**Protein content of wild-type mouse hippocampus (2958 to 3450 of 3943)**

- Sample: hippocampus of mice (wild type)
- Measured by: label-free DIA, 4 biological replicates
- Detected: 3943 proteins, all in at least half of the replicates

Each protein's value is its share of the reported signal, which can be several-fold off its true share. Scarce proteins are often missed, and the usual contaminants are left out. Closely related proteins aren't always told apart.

gene name	abundance (ppm)	seen in
Syt12	12	4/4
Anxa4	12	4/4
Uqcrq	12	4/4
Dguok	12	4/4
Snx7	12	4/4
Lingo1	12	4/4
Cacna2d2	12	2/4
Arfgap3	12	3/4
Nt5m	12	4/4
Rapgef4	12	4/4
Slc27a4	12	4/4
Dgkd	12	4/4
Stx6	12	4/4
Ptpra	12	4/4
Mindy1	12	4/4
Tia1	12	4/4
Ppp4r4	12	4/4
Fbxl18	12	4/4
Ppp6r1	12	3/4
Snrpa1	12	4/4
Slc44a1	12	4/4
Washc5	12	4/4
Fbxo42	12	4/4
Snx17	12	4/4
Naa25	12	4/4
Plaat3	12	3/4
Bcam	12	4/4
Sypl1	12	4/4
Washc4	12	4/4
Yars2	12	4/4
Map2k5	12	3/4
Lsm14a	12	2/4
Ahi1	12	4/4
Ly6h	12	4/4
Stx17	12	4/4
Mbd3	12	4/4
Serpinc1	12	4/4
Dcaf8	12	4/4
Pnma8b	12	4/4
Psmg1	12	4/4
Rprd1b	12	4/4
Rgs9	12	2/4
Osbpl9	12	4/4
Stim1	12	4/4
Pdlim1	12	4/4
Clec16a	12	4/4
Rwdd1	11	3/4
Ndufa6	11	4/4
Rras2	11	4/4
Lrba	11	4/4
Cnot2	11	2/4
Rapgef1	11	4/4
Sdr39u1	11	4/4
Arl15	11	4/4
Mylk	11	4/4
Gpc1	11	4/4
Ncbp1	11	4/4
Tab1	11	4/4
Pfdn1	11	4/4
Smc3	11	4/4
Gigyf1	11	4/4
Dtnb	11	3/4
Golga2	11	3/4
Mms19	11	4/4
Maob	11	4/4
Nars2	11	4/4
Wdr91	11	4/4
Chchd3	11	4/4
Dph7	11	4/4
Npl	11	4/4
Gigyf2	11	4/4
Stx16	11	4/4
Dpp7	11	4/4
Q8VE95	11	2/4
Arl2	11	4/4
Pgm2	11	4/4
Cmip	11	4/4
Scn2a	11	4/4
Sec16a	11	4/4
Gtpbp1	11	4/4
Cyp46a1	11	3/4
Letm1	11	4/4
Map3k5	11	4/4
Tlnrd1	11	4/4
Cdh13	11	4/4
Ggact	11	4/4
Abhd14b	11	4/4
Mtdh	11	4/4
Pdpr	11	4/4
Upf3b	11	4/4
C2cd5	11	4/4
Ociad1	11	4/4
Coq6	11	4/4
Mcrip1	11	4/4
Hap1	11	4/4
Ambp	11	4/4
Nfix	11	4/4
Custos	11	4/4
Snx16	11	4/4
Ppp1r12b	11	4/4
Arhgap39	11	4/4
Slc4a1	11	4/4
Rab24	11	4/4
Iqgap1	11	4/4
Pla2g7	11	4/4
Irf2bp2	11	4/4
Sec23b	11	4/4
Clstn3	11	4/4
Drg1	11	4/4
Tbck	11	4/4
Jmy	11	4/4
Ppp1r3g	11	3/4
Gk	11	4/4
Cstf3	11	4/4
Cpox	11	4/4
D17h6s53e	11	4/4
Mras	11	4/4
Gale	11	3/4
Wasf2	11	4/4
Supt16h	11	3/4
Vps28	11	4/4
Gng7	11	4/4
Tubg1	10	4/4
Fyn	10	4/4
Tubgcp3	10	4/4
Xrn1	10	4/4
Dyrk1a	10	4/4
Clic6	10	3/4
Ankrd28	10	4/4
Kif1b	10	4/4
Plcb3	10	4/4
Map9	10	4/4
Ranbp6	10	4/4
Wdr12	10	4/4
Syt2	10	4/4
Ttbk1	10	4/4
Coq3	10	3/4
Usp11	10	4/4
Pcna	10	4/4
Speg	10	3/4
Smarce1	10	4/4
Mtx3	10	4/4
Map4k3	10	4/4
Sardh	10	4/4
Fhl2	10	4/4
Cutc	10	4/4
U2surp	10	4/4
Abhd16a	10	4/4
Timm13	10	4/4
Phb1	10	3/4
Emc8	10	4/4
Tsc22d1	10	4/4
Prcc	10	4/4
Eif4e2	10	4/4
Cntnap1	10	3/4
Dicer1	10	3/4
Ttc33	10	4/4
Stk4	9.9	4/4
Frrs1l	9.9	4/4
Serf2	9.9	4/4
Coq7	9.9	4/4
Vps39	9.9	4/4
Ncor2	9.9	4/4
Dennd10	9.9	4/4
Akap8l	9.9	4/4
Atg4b	9.9	4/4
Nectin1	9.9	4/4
Ap3m1	9.9	4/4
Glcci1	9.9	4/4
Grm3	9.8	3/4
Fmn2	9.8	3/4
Q3TQI7	9.8	4/4
Q9CYI0	9.8	4/4
Aplp2	9.8	4/4
Ndufb10	9.8	4/4
Faim	9.8	4/4
Eif2b2	9.8	4/4
Inpp5b	9.8	4/4
Epha4	9.8	4/4
Irs2	9.8	4/4
Sarm1	9.8	4/4
Cstf1	9.8	4/4
Erlin1	9.8	2/4
Ebp	9.8	3/4
Tacc1	9.7	4/4
Dus3l	9.7	4/4
Stxbp3	9.6	4/4
Tstd3	9.6	4/4
Arrb2	9.6	4/4
Rbfox2/Rbfox1	9.6	4/4
Spock1	9.6	4/4
Acaca	9.5	4/4
Armcx3	9.5	4/4
Rbm39	9.5	4/4
Abl2	9.5	4/4
Psmg2	9.5	4/4
Atl3	9.5	4/4
Fxr1	9.5	4/4
Spata2	9.5	3/4
Osbpl8	9.5	4/4
Garem1	9.5	4/4
Ahsg	9.5	4/4
Emd	9.4	4/4
Mta1	9.4	4/4
Pltp	9.4	3/4
Gramd1b	9.4	4/4
Gfra2	9.4	4/4
Otud7a	9.4	4/4
Mcmbp	9.4	4/4
Scn4b	9.4	3/4
Larp1	9.3	4/4
Ppip5k1	9.3	4/4
Rtf1	9.3	4/4
Nkiras2	9.3	4/4
Irf2bp1	9.3	4/4
Iqcb1	9.3	4/4
Nup214	9.3	4/4
Rasal2	9.3	2/4
Dnajc2	9.2	4/4
Cdk18	9.2	4/4
Gpc4	9.2	4/4
Grk3	9.1	3/4
Q9D9H8	9.1	4/4
Vps41	9.1	4/4
Fn1	9.1	4/4
Ube4a	9.1	4/4
Dab1	9.1	4/4
Rdh14	9.1	4/4
Pygl	9.1	4/4
Ppfia1	9	3/4
Q922M7	9	3/4
Rps6ka1	9	4/4
Pdlim4	9	2/4
Emc2	9	4/4
Gng5	8.9	4/4
Endog	8.9	4/4
Nlgn3	8.9	4/4
Ccz1	8.9	4/4
Mark4	8.9	4/4
Hcn2	8.9	4/4
Sorbs3	8.9	4/4
Zbtb8os	8.9	3/4
Pelo	8.9	4/4
Apc	8.8	4/4
Grip1	8.8	4/4
Tle4	8.8	4/4
Yjefn3	8.8	4/4
Dnajb12	8.8	3/4
Eif3k	8.8	4/4
Wwp1	8.8	2/4
Pja2	8.8	4/4
Svop	8.8	4/4
Rictor	8.8	4/4
Pacsin3	8.8	4/4
Acsl4	8.7	4/4
Rnase4	8.7	3/4
Krt18	8.7	4/4
Seh1l	8.7	4/4
Ankrd63	8.7	4/4
Trp53i11	8.7	4/4
Ndufa9	8.7	4/4
Plg	8.7	4/4
Pcyt1b	8.7	4/4
Usp32	8.7	4/4
Ksr2	8.7	4/4
Snrpe	8.7	2/4
Ctsf	8.6	4/4
Ube2h	8.6	4/4
Ranbp2	8.6	4/4
Golga1	8.6	4/4
Hdac1	8.6	4/4
Ssrp1	8.6	4/4
Luc7l3	8.6	4/4
Ptprn2	8.5	4/4
Yy1	8.5	4/4
Znf638	8.5	3/4
Agpat4	8.5	4/4
Ablim1	8.5	4/4
Ophn1	8.5	4/4
Bckdha	8.4	4/4
Kcnab1	8.4	4/4
Hecw2	8.4	4/4
Hikeshi	8.4	4/4
Sdsl	8.4	2/4
Pds5b	8.3	4/4
Tra2b	8.3	4/4
Ablim2	8.3	4/4
Ngly1	8.3	4/4
Smpd1	8.3	4/4
Txndc5	8.3	4/4
Smarca2	8.2	4/4
Anapc5	8.2	4/4
Hace1	8.2	4/4
Cdc34	8.2	3/4
Tdg	8.2	3/4
Hlcs	8.2	4/4
Bdh1	8.2	4/4
Ccny	8.2	4/4
Micall1	8.2	3/4
Wdr45b	8.1	4/4
Sema7a	8.1	4/4
Bpnt2	8.1	3/4
Arid1a	8.1	4/4
Rdh11	8.1	3/4
Sat2	8.1	4/4
Dmxl1	8.1	4/4
S100a16	8.1	4/4
Txlna	8.1	4/4
Jakmip1	8.1	4/4
Pdk1	8.1	4/4
Palmd	8	4/4
Spin1	8	3/4
Cog1	8	4/4
Nkiras1	8	4/4
Cisd3	8	3/4
Pcyox1	7.9	4/4
Pmvk	7.9	4/4
Appl2	7.9	4/4
Ndufaf8	7.9	2/4
Spon1	7.9	4/4
Ssbp1	7.8	4/4
Stat5a	7.8	4/4
Pin4	7.8	4/4
Supv3l1	7.8	4/4
Hp	7.8	3/4
Zfyve19	7.8	4/4
Lsm6	7.8	2/4
Lpgat1	7.8	3/4
Vwa8	7.8	4/4
Isg15	7.8	4/4
Rpl36	7.8	2/4
Rab27b	7.8	4/4
Ebag9	7.8	4/4
Mtfr1l	7.7	4/4
Atp5mk	7.7	3/4
Edc4	7.7	4/4
Pik3cb	7.7	2/4
Fkbp1b	7.7	4/4
Gprin3	7.7	4/4
Pik3r2	7.7	3/4
Ferry3	7.7	4/4
Syt17	7.7	4/4
Klhl3	7.7	4/4
Ift81	7.7	3/4
Castor2	7.6	4/4
Nup98	7.6	3/4
Tbc1d22b	7.6	4/4
Cnn1	7.6	2/4
Usp31	7.6	3/4
Map4k4	7.6	4/4
Rad50	7.6	3/4
Ank1	7.6	4/4
Erh	7.6	4/4
Grm5	7.5	3/4
Fam117b	7.5	4/4
Sh2b1	7.5	2/4
Uevld	7.5	4/4
Vamp4	7.5	4/4
Bcar1	7.5	4/4
Rars2	7.5	4/4
Rims3	7.5	4/4
Pnpt1	7.5	4/4
FAM120A	7.5	4/4
Samhd1	7.4	4/4
Stambp	7.4	4/4
Arih2	7.4	4/4
Psmd10	7.4	4/4
Golph3	7.4	4/4
Olfm1	7.3	4/4
Acsl3	7.3	3/4
Casp3	7.3	4/4
Rhoc	7.3	2/4
Itfg1	7.3	4/4
Ahsa2	7.3	4/4
Dmd	7.3	4/4
Cog7	7.3	4/4
Arhgef18	7.3	4/4
Pdcl	7.3	4/4
Tm9sf3	7.2	3/4
Afg1l	7.2	4/4
Rpl18a	7.2	4/4
Ttl	7.2	4/4
Dock7	7.2	4/4
Eps8	7.2	4/4
Rpl13a	7.1	4/4
Rpl18	7.1	2/4
Rps6kc1	7.1	4/4
Fibp	7.1	3/4
Arhgap21	7.1	4/4
Ggps1	7.1	4/4
Arhgef1	7	3/4
Pef1	7	3/4
Tars2	7	2/4
Ppat	7	4/4
Prpf6	7	4/4
Capg	6.9	4/4
Armc10	6.9	4/4
Napepld	6.9	4/4
Pnkd	6.9	4/4
Atp5mf	6.9	3/4
Tprkb	6.9	3/4
Aida	6.9	4/4
Yod1	6.9	4/4
Wac	6.9	4/4
Pank2	6.9	4/4
Rps24	6.9	4/4
Amdhd2	6.9	4/4
Irf2bpl	6.9	4/4
Edc3	6.8	4/4
Aftph	6.8	4/4
B2m	6.8	4/4
Ldah	6.8	4/4
Irgq	6.8	4/4
Ddx23	6.8	4/4
Ilf3	6.8	4/4
Ttc39b	6.8	4/4
Fam234b	6.8	3/4
Rab15	6.8	4/4
Zzef1	6.7	4/4
Tbc1d10b	6.7	4/4
H2bc14/H2bc9/H2bc18/…	6.7	3/4
Adam11	6.7	4/4
Crppa	6.7	4/4
Actl6a	6.7	4/4
Zyg11b	6.7	4/4
Rnf123	6.7	4/4
Skic3	6.7	4/4
Hmgn3	6.7	4/4
Sphk2	6.6	4/4
Csnk1e	6.6	3/4
Scly	6.5	4/4
Marcksl1	6.5	4/4
Hspa14	6.5	4/4
Smu1	6.5	4/4
Gpalpp1	6.5	4/4
Ndel1	6.4	3/4
Nemf	6.4	4/4
Zc3h18	6.4	3/4
Dennd5b	6.4	2/4
Pih1d1	6.4	3/4
Ctdp1	6.4	4/4
Pabpn1	6.4	4/4
Acap3	6.4	3/4
Cuedc2	6.4	4/4
Lrrc59	6.3	4/4
Ppp1r10	6.3	4/4
Nufip2	6.3	4/4
Otud7b	6.3	3/4
Ptpn12	6.3	4/4
Snrnp200	6.3	4/4
Crocc	6.3	4/4
Pla2g15	6.3	3/4
Ugdh	6.3	3/4
Grm2	6.3	3/4
Ring1	6.3	4/4
Shisa6	6.3	2/4
Plxna4	6.3	4/4
Grk6	6.2	4/4
Naaa	6.2	4/4
Parn	6.2	4/4
Rab39b	6.2	4/4
Sec61b	6.2	2/4
Hapln2	6.2	3/4
Vim	6.2	4/4
Ergic3	6.1	4/4
Pnn	6.1	4/4
Pcif1	6.1	3/4
Fgd4	6.1	4/4
Mtr	6.1	3/4
Adar	6.1	4/4
Usp10	6.1	4/4
Selenoo	6.1	3/4
Myadm	6	3/4
Tbk1	6	4/4
Atp2c1	6	4/4
Fto	6	4/4
Adcy9	6	4/4
Glmn	6	4/4
Zc3h4	6	4/4
Smarcd1	6	4/4
Kdm1a	6	3/4
Nwd2	6	4/4
Ogfrl1	6	4/4
Samd12	5.9	4/4
Wars2	5.9	4/4
Dmac2l	5.9	4/4
Commd2	5.9	4/4
Smpdl3a	5.9	4/4
Crlf3	5.9	4/4
Smad5	5.9	4/4
Ric8b	5.9	4/4
Psd	5.9	3/4
Dnajb14	5.9	3/4